KLHL23 – Kelch-like protein 23, Homo sapiens

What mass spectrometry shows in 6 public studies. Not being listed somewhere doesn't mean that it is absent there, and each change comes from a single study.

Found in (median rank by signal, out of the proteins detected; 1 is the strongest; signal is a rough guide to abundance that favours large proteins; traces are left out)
* blastocyst  no. 2900 of 5800 (1 study)
* HFFF2 cells (Homo sapiens with Human betaherpesvirus 5)  no. 4400 of 6800 (1 study)
* HFFF2 cells  no. 4400 of 6700 (1 study)

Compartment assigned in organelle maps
* cytosol  NCI-H727 cells

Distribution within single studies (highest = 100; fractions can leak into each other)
* Jurkat cells 100, MOLT-3 cells 82, MOLT-4 cells 72, COG-LL-317 cells 64, down to COG-LL-355h cells 19

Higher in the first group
* MLN4924 (2 µM, 24 h) vs DMSO — human HEK293T cells — 2.4-fold (n=3)
* day 8 vs day 0 of neuronal differentiation — H9 human embryonic stem cells differentiating into induced neurons by NGN2 induction — 3.5-fold (n=2)
* day 10 vs day 0 of neuronal differentiation — H9 human embryonic stem cells differentiating into induced neurons by NGN2 induction — 2.6-fold (n=2)
* day 12 vs day 0 of neuronal differentiation — H9 human embryonic stem cells differentiating into induced neurons by NGN2 induction — 2-fold (n=2)

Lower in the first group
* day 2 vs day 0 of neuronal differentiation — H9 human embryonic stem cells differentiating into induced neurons by NGN2 induction — 1.3-fold (n=2)